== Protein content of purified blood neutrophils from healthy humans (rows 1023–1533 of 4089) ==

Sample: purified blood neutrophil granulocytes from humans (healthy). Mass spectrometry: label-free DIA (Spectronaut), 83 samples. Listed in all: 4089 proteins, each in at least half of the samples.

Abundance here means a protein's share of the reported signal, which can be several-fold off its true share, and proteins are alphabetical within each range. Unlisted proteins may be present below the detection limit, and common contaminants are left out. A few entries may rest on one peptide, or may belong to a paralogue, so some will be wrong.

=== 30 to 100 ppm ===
A2M (Alpha-2-macroglobulin); ACADVL (Very long-chain specific acyl-CoA dehydrogenase, mitochondrial); ACAP2 (Arf-GAP with coiled-coil, ANK repeat and PH domain-containing protein 2); ACSS3 (Acyl-CoA synthetase short-chain family member 3, mitochondrial); ADAM8 (Disintegrin and metalloproteinase domain-containing protein 8); ADGRE5 (Adhesion G protein-coupled receptor E5); ADH5 (Alcohol dehydrogenase class-3); ADSL (Adenylosuccinate lyase); AGFG1 (Arf-GAP domain and FG repeat-containing protein 1); AHI1-DT (Putative uncharacterized protein encoded by LINC00271); AIF1 (Allograft inflammatory factor 1); AIP (AH receptor-interacting protein); AKR1B1 (Aldo-keto reductase family 1 member B1); AKR7A2 (Aflatoxin B1 aldehyde reductase member 2); ALAD (Delta-aminolevulinic acid dehydratase); ALDH2 (Aldehyde dehydrogenase, mitochondrial); ALYREF (THO complex subunit 4); AMOT (Angiomotin); AMPD2 (AMP deaminase 2); ANKRA2 (Ankyrin repeat family A protein 2); ANO10 (Anoctamin-10); AP1M1 (AP-1 complex subunit mu-1); AP2M1 (AP-2 complex subunit mu); AP3D1 (AP-3 complex subunit delta-1); APAF1 (Apoptotic protease-activating factor 1); API5 (Apoptosis inhibitor 5).
APOB (Apolipoprotein B-100); ARF5 (ADP-ribosylation factor 5); ARHGAP25 (Rho GTPase-activating protein 25); ARHGAP30 (Rho GTPase-activating protein 30); ARHGEF2 (Rho guanine nucleotide exchange factor 2); ASAP1 (Arf-GAP with SH3 domain, ANK repeat and PH domain-containing protein 1); ATG16L2 (Protein Atg16l2); ATP2A1 (Sarcoplasmic/endoplasmic reticulum calcium ATPase 1); ATP5F1C (ATP synthase F(1) complex subunit gamma, mitochondrial); ATP6AP1 (V-type proton ATPase subunit S1); ATP6V1C1 (V-type proton ATPase subunit C 1); B4GALT5 (Beta-1,4-galactosyltransferase 5); BANF1 (Barrier-to-autointegration factor); BCL2L15 (Bcl-2-like protein 15); BLMH (Bleomycin hydrolase); BOLA2 (BolA-like protein 2); BRF1 (Transcription factor IIIB 90 kDa subunit); BSG (Basigin); BZW1 (eIF5-mimic protein 2); C11orf54 (Ester hydrolase C11orf54); CASP6 (Caspase-6); CASP8 (Caspase-8); CAST (Calpastatin); CBR1 (Carbonyl reductase [NADPH] 1); CBX3 (Chromobox protein homolog 3); CCAR2 (Cell cycle and apoptosis regulator protein 2).
CCDC13 (Coiled-coil domain-containing protein 13); CCDC88B (Coiled-coil domain-containing protein 88B); CCK (Cholecystokinin); CCT5 (T-complex protein 1 subunit epsilon); CCT7 (T-complex protein 1 subunit eta); CD37 (Leukocyte antigen CD37); CD38 (ADP-ribosyl cyclase/cyclic ADP-ribose hydrolase 1); CD44 (CD44 antigen); CDC37 (Hsp90 co-chaperone Cdc37); CDIPT (CDP-diacylglycerol--inositol 3-phosphatidyltransferase); CDV3 (Protein CDV3 homolog); CERKL (Ceramide kinase-like protein); CHCHD2 (Coiled-coil-helix-coiled-coil-helix domain-containing protein 2); CHMP3 (Charged multivesicular body protein 3); CHP1 (Calcineurin B homologous protein 1); CLEC4D (C-type lectin domain family 4 member D); CMPK1 (UMP-CMP kinase); CNDP2 (Cytosolic non-specific dipeptidase); COMT (Catechol O-methyltransferase); COPG1 (Coatomer subunit gamma-1); COQ6 (Ubiquinone biosynthesis monooxygenase COQ6, mitochondrial); CPNE2 (Copine-2); CSE1L (Exportin-2); CSTB (Cystatin-B); CTSB (Cathepsin B); CUL3 (Cullin-3).
CUTA (Protein CutA); CUTC (Copper homeostasis protein cutC homolog); CXCR2 (C-X-C chemokine receptor type 2); CYBRD1 (Plasma membrane ascorbate-dependent reductase CYBRD1); CYTH1 (Cytohesin-1); CZIB (CXXC motif containing zinc binding protein); DAD1 (Dolichyl-diphosphooligosaccharide--protein glycosyltransferase subunit DAD1); DARS1 (Aspartate--tRNA ligase, cytoplasmic); DCTN3 (Dynactin subunit 3); DDX1 (ATP-dependent RNA helicase DDX1); DDX3Y (ATP-dependent RNA helicase DDX3Y); DEF6 (Differentially expressed in FDCP 6 homolog); DEFA1 (Neutrophil defensin 1); DENR (Density-regulated protein); DERA (Deoxyribose-phosphate aldolase); DGKA (Diacylglycerol kinase alpha); DLD (Dihydrolipoyl dehydrogenase, mitochondrial); DLST (Dihydrolipoyllysine-residue succinyltransferase component of 2-oxoglutarate dehydrogenase complex, mitochondrial); DNAJA2 (DnaJ homolog subfamily A member 2); DNAJC21 (DnaJ homolog subfamily C member 21); DNM1L (Dynamin-1-like protein); DOCK1 (Dedicator of cytokinesis protein 1); DOCK11 (Dedicator of cytokinesis protein 11); DPY30 (Protein dpy-30 homolog); DPYSL2 (Dihydropyrimidinase-related protein 2); DSC2 (Desmocollin-2).
EIF2S1 (Eukaryotic translation initiation factor 2 subunit 1); EIF2S3 (Eukaryotic translation initiation factor 2 subunit 3); EIF3A (Eukaryotic translation initiation factor 3 subunit A); EIF3B (Eukaryotic translation initiation factor 3 subunit B); EIF3C (Eukaryotic translation initiation factor 3 subunit C); EIF4A3 (Eukaryotic initiation factor 4A-III); EIF4G2 (Eukaryotic translation initiation factor 4 gamma 2); EIF4H (Eukaryotic translation initiation factor 4H); ELAVL1 (ELAV-like protein 1); ELMO1 (Engulfment and cell motility protein 1); EML4 (Echinoderm microtubule-associated protein-like 4); EPS15 (Epidermal growth factor receptor substrate 15); EPS15L1 (Epidermal growth factor receptor substrate 15-like 1); ERAP1 (Endoplasmic reticulum aminopeptidase 1); ERMN (Ermin); ERP44 (Endoplasmic reticulum resident protein 44); ESYT1 (Extended synaptotagmin-1); ETFA (Electron transfer flavoprotein subunit alpha, mitochondrial); ETFB (Electron transfer flavoprotein subunit beta); FARSB (Phenylalanine--tRNA ligase beta subunit); FBL (rRNA 2'-O-methyltransferase fibrillarin); FCGR3B (Low affinity immunoglobulin gamma Fc region receptor III-B); FDPS (Farnesyl pyrophosphate synthase); FHIP2B (FHF complex subunit HOOK-interacting protein 2B); FKBP3 (Peptidyl-prolyl cis-trans isomerase FKBP3); FNBP1 (Formin-binding protein 1).
FPR2 (N-formyl peptide receptor 2); FTL (Ferritin light chain); FUBP3 (Far upstream element-binding protein 3); FUS (RNA-binding protein FUS); GART (Trifunctional purine biosynthetic protein adenosine-3); GBE1 (1,4-alpha-glucan-branching enzyme); GCLM (Glutamate--cysteine ligase regulatory subunit); GGCT (Gamma-glutamylcyclotransferase); GIT2 (ARF GTPase-activating protein GIT2); GLO1 (Lactoylglutathione lyase); GM2A (Ganglioside GM2 activator); GMPPA (Mannose-1-phosphate guanylyltransferase regulatory subunit alpha); GMPPB (Mannose-1-phosphate guanylyltransferase catalytic subunit beta); GNAQ (Guanine nucleotide-binding protein G(q) subunit alpha); GNB4 (Guanine nucleotide-binding protein subunit beta-4); GNPDA1 (Glucosamine-6-phosphate deaminase 1); GOLT1B (Vesicle transport protein GOT1B); GOT1 (Aspartate aminotransferase, cytoplasmic); GOT2 (Aspartate aminotransferase, mitochondrial); GPD2 (Glycerol-3-phosphate dehydrogenase, mitochondrial); GPX4 (Phospholipid hydroperoxide glutathione peroxidase GPX4); GSDMD (Gasdermin-D); GSTK1 (Glutathione S-transferase kappa 1); H6PD (GDH/6PGL endoplasmic bifunctional protein); HACD2 (Very-long-chain (3R)-3-hydroxyacyl-CoA dehydratase 2); HDAC1 (Histone deacetylase 1).
HDGFL2 (Hepatoma-derived growth factor-related protein 2); HEXB (Beta-hexosaminidase subunit beta); HINT1 (Adenosine 5'-monophosphoramidase HINT1); HLA-A (HLA class I histocompatibility antigen, A alpha chain); HMGN2 (Non-histone chromosomal protein HMG-17); HNRNPA1 (Heterogeneous nuclear ribonucleoprotein A1); HNRNPH3 (Heterogeneous nuclear ribonucleoprotein H3); HOOK3 (Protein Hook homolog 3); HPCAL1 (Hippocalcin-like protein 1); HSD17B10 (3-hydroxyacyl-CoA dehydrogenase type-2); HSD17B12 (Very-long-chain 3-oxoacyl-CoA reductase); HSPA4 (Heat shock 70 kDa protein 4); HSPA9 (Stress-70 protein, mitochondrial); IAH1 (Isoamyl acetate-hydrolyzing esterase 1 homolog); IARS1 (Isoleucine--tRNA ligase, cytoplasmic); IFI16 (Gamma-interferon-inducible protein 16); IGKC (Immunoglobulin kappa constant); IMPDH1 (Inosine-5'-monophosphate dehydrogenase 1); INPP5D (Phosphatidylinositol 3,4,5-trisphosphate 5-phosphatase 1); IPCEF1 (Interactor protein for cytohesin exchange factors 1); IPO5 (Importin-5); IST1 (IST1 homolog); ITGA7 (Integrin alpha-7); KARS1 (Lysine--tRNA ligase); KAT6A (Histone acetyltransferase KAT6A); KBTBD11 (Kelch repeat and BTB domain-containing protein 11).
KCNAB2 (Voltage-gated potassium channel subunit beta-2); KPNA6 (Importin subunit alpha-7); LAMTOR1 (Ragulator complex protein LAMTOR1); LAMTOR5 (Ragulator complex protein LAMTOR5); LANCL1 (Glutathione S-transferase LANCL1); LAP3 (Cytosol aminopeptidase); LILRA3 (Leukocyte immunoglobulin-like receptor subfamily A member 3); LILRA6 (Leukocyte immunoglobulin-like receptor subfamily A member 6); LIMS1 (LIM and senescent cell antigen-like-containing domain protein 1); LMAN1 (Protein ERGIC-53); LPCAT1 (Lysophosphatidylcholine acyltransferase 1); LPGAT1 (Acyl-CoA:lysophosphatidylglycerol acyltransferase 1); LRCH4 (Leucine-rich repeat and calponin homology domain-containing protein 4); LRRC25 (Leucine-rich repeat-containing protein 25); LRRC57 (Leucine-rich repeat-containing protein 57); LSM2 (U6 snRNA-associated Sm-like protein LSm2); LSM4 (U6 snRNA-associated Sm-like protein LSm4); LSM6 (U6 snRNA-associated Sm-like protein LSm6); LSM8 (U6 snRNA-associated Sm-like protein LSm8); LTB4R (Leukotriene B4 receptor 1); LYPLA2 (Acyl-protein thioesterase 2); LZIC (Protein LZIC); MAGOH/MAGOHB (Protein mago nashi homolog); MAP1S (Microtubule-associated protein 1S); MAPKAPK2 (MAP kinase-activated protein kinase 2); MAPRE1 (Microtubule-associated protein RP/EB family member 1).
MARS1 (Methionine--tRNA ligase, cytoplasmic); MAT2B (Methionine adenosyltransferase 2 subunit beta); MATR3 (Matrin-3); MBNL1 (Muscleblind-like protein 1); MCTS1 (Malignant T-cell-amplified sequence 1); MEFV (Pyrin); MGST1 (Microsomal glutathione S-transferase 1); MIEN1 (Migration and invasion enhancer 1); MOB3A (MOB kinase activator 3A); MOGS (Mannosyl-oligosaccharide glucosidase); MRPL2 (Large ribosomal subunit protein uL2m); MRPS31 (Small ribosomal subunit protein mS31); MSRA (Mitochondrial peptide methionine sulfoxide reductase); MSRB1 (Methionine-R-sulfoxide reductase B1); MT-ATP6 (ATP synthase F(0) complex subunit a); MYO18A (Unconventional myosin-XVIIIa); MYO9B (Unconventional myosin-IXb); NAA10 (N-alpha-acetyltransferase 10); NAP1L1 (Nucleosome assembly protein 1-like 1); NCKAP1L (Nck-associated protein 1-like); NDEL1 (Nuclear distribution protein nudE-like 1); NECAP2 (Adaptin ear-binding coat-associated protein 2); NEDD8 (Ubiquitin-like protein NEDD8); NEK9 (Serine/threonine-protein kinase Nek9); NFKB1 (Nuclear factor NF-kappa-B p105 subunit); NFYC (Nuclear transcription factor Y subunit gamma).
NIT2 (Omega-amidase NIT2); NME1 (Nucleoside diphosphate kinase A); NPM1 (Nucleophosmin); NRBP1 (Nuclear receptor-binding protein); NRM (Nurim); NUCKS1 (Nuclear ubiquitous casein and cyclin-dependent kinase substrate 1); NUMA1 (Nuclear mitotic apparatus protein 1); OGA (Protein O-GlcNAcase); ORM2 (Alpha-1-acid glycoprotein 2); OTULINL (Inactive ubiquitin thioesterase OTULINL); PACSIN2 (Protein kinase C and casein kinase substrate in neurons protein 2); PAFAH1B1 (Platelet-activating factor acetylhydrolase IB subunit beta); PAFAH1B3 (Platelet-activating factor acetylhydrolase IB subunit alpha1); PAICS (Bifunctional phosphoribosylaminoimidazole carboxylase/phosphoribosylaminoimidazole succinocarboxamide synthetase); PAXX (Protein PAXX); PCBP3 (Poly(rC)-binding protein 3); PCDHB6 (Protocadherin beta-6); PDLIM7 (PDZ and LIM domain protein 7); PEAK3 (Protein PEAK3); PFKFB2 (6-phosphofructo-2-kinase/fructose-2,6-bisphosphatase 2); PFKFB4 (6-phosphofructo-2-kinase/fructose-2,6-bisphosphatase 4); PFKL (ATP-dependent 6-phosphofructokinase, liver type); PGM2L1 (Glucose 1,6-bisphosphate synthase); PGS1 (CDP-diacylglycerol--glycerol-3-phosphate 3-phosphatidyltransferase, mitochondrial); PI4KA (Phosphatidylinositol 4-kinase alpha); PICALM (Phosphatidylinositol-binding clathrin assembly protein).
PIP4K2A (Phosphatidylinositol 5-phosphate 4-kinase type-2 alpha); PITPNB (Phosphatidylinositol transfer protein beta isoform); PKN1 (Serine/threonine-protein kinase N1); PLEKHA2 (Pleckstrin homology domain-containing family A member 2); PLP2 (Proteolipid protein 2); PML (Protein PML); POR (NADPH--cytochrome P450 reductase); PPA2 (Inorganic pyrophosphatase 2, mitochondrial); PPM1B (Protein phosphatase 1B); PPP1CB (Serine/threonine-protein phosphatase PP1-beta catalytic subunit); PPP1R7 (Protein phosphatase 1 regulatory subunit 7); PPP4R1 (Serine/threonine-protein phosphatase 4 regulatory subunit 1); PPP6C (Serine/threonine-protein phosphatase 6 catalytic subunit); PRDX2 (Peroxiredoxin-2); PRG2 (Bone marrow proteoglycan); PSMC1 (26S proteasome regulatory subunit 4); PSMC2 (26S proteasome regulatory subunit 7); PSMC4 (26S proteasome regulatory subunit 6B); PSMC5 (26S proteasome regulatory subunit 8); PSMD1 (26S proteasome non-ATPase regulatory subunit 1); PSMD12 (26S proteasome non-ATPase regulatory subunit 12); PSMD2 (26S proteasome non-ATPase regulatory subunit 2); PSMD4 (26S proteasome non-ATPase regulatory subunit 4); PSMD5 (26S proteasome non-ATPase regulatory subunit 5); PSMD7 (26S proteasome non-ATPase regulatory subunit 7); PSTPIP2 (Proline-serine-threonine phosphatase-interacting protein 2).
PTBP3 (Polypyrimidine tract-binding protein 3); PTPN18 (Tyrosine-protein phosphatase non-receptor type 18); PTPRE (Receptor-type tyrosine-protein phosphatase epsilon); PUM3 (Pumilio homolog 3); QPCT (Glutaminyl-peptide cyclotransferase); RAB44 (Ras-related protein Rab-44); RABIF (Guanine nucleotide exchange factor MSS4); RABL6 (Rab-like protein 6); RAD18 (E3 ubiquitin-protein ligase RAD18); RALB (Ras-related protein Ral-B); RANBP6 (Ran-binding protein 6); RASAL3 (RAS protein activator like-3); RBBP9 (Serine hydrolase RBBP9); RCC2 (Protein RCC2); RCSD1 (CapZ-interacting protein); RHPN2P1 (Putative rhophilin-2-like protein RHPN2P1); RIPOR2 (Rho family-interacting cell polarization regulator 2); RPL14 (Large ribosomal subunit protein eL14); RPL15 (Large ribosomal subunit protein eL15); RPL22 (Large ribosomal subunit protein eL22); RPL23 (Large ribosomal subunit protein uL14); RPL23A (Large ribosomal subunit protein uL23); RPL26 (Large ribosomal subunit protein uL24); RPL27A (Large ribosomal subunit protein uL15); RPL29 (Large ribosomal subunit protein eL29); RPL30 (Large ribosomal subunit protein eL30).
RPL31 (Large ribosomal subunit protein eL31); RPL35 (Large ribosomal subunit protein uL29); RPL36 (Large ribosomal subunit protein eL36); RPL39/RPL39P5 (Large ribosomal subunit protein eL39); RPL7A (Large ribosomal subunit protein eL8); RPN2 (Dolichyl-diphosphooligosaccharide--protein glycosyltransferase subunit 2); RPS10 (Small ribosomal subunit protein eS10); RPS19 (Small ribosomal subunit protein eS19); RPS26 (Small ribosomal subunit protein eS26); RPS6KA3 (Ribosomal protein S6 kinase alpha-3); RTCA (RNA 3'-terminal phosphate cyclase); RTN4 (Reticulon-4); RUVBL1 (RuvB-like 1); RUVBL2 (RuvB-like 2); SAFB (Scaffold attachment factor B1); SCAMP2 (Secretory carrier-associated membrane protein 2); SCFD1 (Sec1 family domain-containing protein 1); SEC22B (Vesicle-trafficking protein SEC22b); SEC31A (Protein transport protein Sec31A); SEPHS2 (Selenide, water dikinase 2); SEPTIN5 (Septin-5); SERPINA4 (Kallistatin); SF3B1 (Splicing factor 3B subunit 1); SF3B3 (Splicing factor 3B subunit 3); SH3BP1 (SH3 domain-binding protein 1); SH3GL1 (Endophilin-A2).
SIGLEC5 (Sialic acid-binding Ig-like lectin 5); SIPA1 (Signal-induced proliferation-associated protein 1); SKA3 (Spindle and kinetochore-associated protein 3); SKP1 (S-phase kinase-associated protein 1); SLC15A4 (Solute carrier family 15 member 4); SLC16A3 (Monocarboxylate transporter 4); SLC22A9 (Organic anion transporter 7); SLC25A11 (Mitochondrial 2-oxoglutarate/malate carrier protein); SLPI (Antileukoproteinase); SMC3 (Structural maintenance of chromosomes protein 3); SMPD4 (Sphingomyelin phosphodiesterase 4); SMPDL3A (Cyclic GMP-AMP phosphodiesterase SMPDL3A); SNAP23 (Synaptosomal-associated protein 23); SNAPIN (SNARE-associated protein Snapin); SND1 (Staphylococcal nuclease domain-containing protein 1); SNRPA (U1 small nuclear ribonucleoprotein A); SNRPA1 (U2 small nuclear ribonucleoprotein A'); SNRPD1 (Small nuclear ribonucleoprotein Sm D1); SNU13 (NHP2-like protein 1); SNX1 (Sorting nexin-1); SOD1 (Superoxide dismutase [Cu-Zn]); SOS1 (Son of sevenless homolog 1); SPCS2 (Signal peptidase complex subunit 2); SPCS3 (Signal peptidase complex subunit 3); SPI1 (Transcription factor PU.1); SPPL2A (Signal peptide peptidase-like 2A).
SRP9 (Signal recognition particle 9 kDa protein); SRRT (Serrate RNA effector molecule homolog); SRSF11 (Serine/arginine-rich splicing factor 11); SSR1 (Translocon-associated protein subunit alpha); STAT1 (Signal transducer and activator of transcription 1-alpha/beta); STAT3 (Signal transducer and activator of transcription 3); STAT5A (Signal transducer and activator of transcription 5A); STEAP4 (Metalloreductase STEAP4); STING1 (Stimulator of interferon genes protein); STK24 (Serine/threonine-protein kinase 24); STK3 (Serine/threonine-protein kinase 3); STK4 (Serine/threonine-protein kinase 4); STT3B (Dolichyl-diphosphooligosaccharide--protein glycosyltransferase subunit STT3B); STX7 (Syntaxin-7); STXBP2 (Syntaxin-binding protein 2); STXBP5 (Syntaxin-binding protein 5); SULT1A1 (Sulfotransferase 1A1); SULT1B1 (Sulfotransferase 1B1); SUN2 (SUN domain-containing protein 2); SVIP (Small VCP/p97-interacting protein); SYNE1 (Nesprin-1); SYNGR2 (Synaptogyrin-2); TARDBP (TAR DNA-binding protein 43); TARS1 (Threonine--tRNA ligase 1, cytoplasmic); TBC1D10C (Carabin); THYN1 (Thymocyte nuclear protein 1).
TIMP1 (Metalloproteinase inhibitor 1); TLL1 (Tolloid-like protein 1); TMED5 (Transmembrane emp24 domain-containing protein 5); TMED9 (Transmembrane emp24 domain-containing protein 9); TMEM132A (Transmembrane protein 132A); TMEM167A (Protein kish-A); TMEM205 (Transmembrane protein 205); TMEM33 (Transmembrane protein 33); TMEM63A (Mechanosensitive cation channel TMEM63A); TMX4 (Thioredoxin-related transmembrane protein 4); TNFAIP8L2 (Tumor necrosis factor alpha-induced protein 8-like protein 2); TNPO1 (Transportin-1); TNPO3 (Transportin-3); TOP1 (DNA topoisomerase 1); TOP2B (DNA topoisomerase 2-beta); TP53I3 (Quinone oxidoreductase PIG3); TPD52L2 (Tumor protein D54); TPT1 (Translationally-controlled tumor protein); TRAPPC6B (Trafficking protein particle complex subunit 6B); TRIM23 (E3 ubiquitin-protein ligase TRIM23); TRIM25 (E3 ubiquitin/ISG15 ligase TRIM25); TSN (Translin); TSNAX (Translin-associated protein X); TSPAN14 (Tetraspanin-14); TSTD1 (Thiosulfate:glutathione sulfurtransferase); TXNDC12 (Thioredoxin domain-containing protein 12).
TXNIP (Thioredoxin-interacting protein); TXNRD2 (Thioredoxin reductase 2, mitochondrial); TYROBP (TYRO protein tyrosine kinase-binding protein); UBA3 (NEDD8-activating enzyme E1 catalytic subunit); UBA6 (Ubiquitin-like modifier-activating enzyme 6); UBE2M (NEDD8-conjugating enzyme Ubc12); UBLCP1 (Ubiquitin-like domain-containing CTD phosphatase 1); UBN1 (Ubinuclein-1); UBQLN1 (Ubiquilin-1); UNC93B1 (Protein unc-93 homolog B1); UPF1 (Regulator of nonsense transcripts 1); USO1 (General vesicular transport factor p115); USP15 (Ubiquitin carboxyl-terminal hydrolase 15); USP7 (Ubiquitin carboxyl-terminal hydrolase 7); VAMP7 (Vesicle-associated membrane protein 7); VDAC2 (Non-selective voltage-gated ion channel VDAC2); VPS25 (Vacuolar protein-sorting-associated protein 25); VPS26B (Vacuolar protein sorting-associated protein 26B); VPS4B (Vacuolar protein sorting-associated protein 4B); VRK1 (Serine/threonine-protein kinase VRK1); WDR7 (WD repeat-containing protein 7); XPNPEP1 (Xaa-Pro aminopeptidase 1).

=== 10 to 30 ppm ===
ABCC6 (ATP-binding cassette sub-family C member 6); ACAA2 (3-ketoacyl-CoA thiolase, mitochondrial); ADPGK (ADP-dependent glucokinase); ANKRD44 (Serine/threonine-protein phosphatase 6 regulatory ankyrin repeat subunit B); AP1G1 (AP-1 complex subunit gamma-1); ATP1A1 (Sodium/potassium-transporting ATPase subunit alpha-1); ATP5PD (ATP synthase peripheral stalk subunit d, mitochondrial); BCAP31 (B-cell receptor-associated protein 31); CARD16 (Caspase recruitment domain-containing protein 16); CARHSP1 (Calcium-regulated heat-stable protein 1); CBX1 (Chromobox protein homolog 1); CFAP107 (Cilia- and flagella-associated protein 107); CLC (Galectin-10); COMMD3 (COMM domain-containing protein 3); CRLF3 (Cytokine receptor-like factor 3); DCPS (m7GpppX diphosphatase); DDX5 (Probable ATP-dependent RNA helicase DDX5); DNAJC8 (DnaJ homolog subfamily C member 8); DYNLRB1 (Dynein light chain roadblock-type 1); EIF4B (Eukaryotic translation initiation factor 4B); ERLIN2 (Erlin-2); EXOC2 (Exocyst complex component 2); EYA3 (Protein phosphatase EYA3); FBP1 (Fructose-1,6-bisphosphatase 1); GARS1 (Glycine--tRNA ligase); GSTO2 (Glutathione S-transferase omega-2).
HBB (Hemoglobin subunit beta); HGS (Hepatocyte growth factor-regulated tyrosine kinase substrate); ISOC1 (Isochorismatase domain-containing protein 1); LRRC59 (Leucine-rich repeat-containing protein 59); MINDY1 (Ubiquitin carboxyl-terminal hydrolase MINDY-1); NAP1L4 (Nucleosome assembly protein 1-like 4); NARS1 (Asparagine--tRNA ligase, cytoplasmic); NDUFS8 (NADH dehydrogenase [ubiquinone] iron-sulfur protein 8, mitochondrial); NUMB (Protein numb homolog); NUP50 (Nuclear pore complex protein Nup50); PCYOX1L (Prenylcysteine oxidase 1-like); PDHB (Pyruvate dehydrogenase E1 component subunit beta, mitochondrial); PECAM1 (Platelet endothelial cell adhesion molecule); PGRMC2 (Membrane-associated progesterone receptor component 2); PIP4P2 (Type 2 phosphatidylinositol 4,5-bisphosphate 4-phosphatase); PPID (Peptidyl-prolyl cis-trans isomerase D); PPM1A (Protein phosphatase 1A); PRPF8 (Pre-mRNA-processing-splicing factor 8); PTPN1 (Tyrosine-protein phosphatase non-receptor type 1); PUF60 (Poly(U)-binding-splicing factor PUF60); PYGB (Glycogen phosphorylase, brain form); QRFPR (Pyroglutamylated RF-amide peptide receptor); RAB14 (Ras-related protein Rab-14); RAB43 (Ras-related protein Rab-43); RAP2C (Ras-related protein Rap-2c); RPL17 (Large ribosomal subunit protein uL22).
RPL19 (Large ribosomal subunit protein eL19); RPS27L (Ribosomal protein eS27-like); RRAGA (Ras-related GTP-binding protein A); SDHB (Succinate dehydrogenase [ubiquinone] iron-sulfur subunit, mitochondrial); SEC24C (Protein transport protein Sec24C); SFXN1 (Sideroflexin-1); SLC27A6 (Long-chain fatty acid transport protein 6); SNRNP200 (U5 small nuclear ribonucleoprotein 200 kDa helicase); SP140L (Nuclear body protein SP140-like protein); STK38 (Serine/threonine-protein kinase 38); STRN (Striatin); SUMO1 (Small ubiquitin-related modifier 1); TAOK3 (Serine/threonine-protein kinase TAO3); TMED7 (Transmembrane emp24 domain-containing protein 7); TNK1 (Non-receptor tyrosine-protein kinase TNK1); TOLLIP (Toll-interacting protein); TP53I11 (Tumor protein p53-inducible protein 11); UFD1 (Ubiquitin recognition factor in ER-associated degradation protein 1); VTA1 (Vacuolar protein sorting-associated protein VTA1 homolog); WASH3P/WASH2P (Putative WAS protein family homolog 3); YARS1 (Tyrosine--tRNA ligase, cytoplasmic).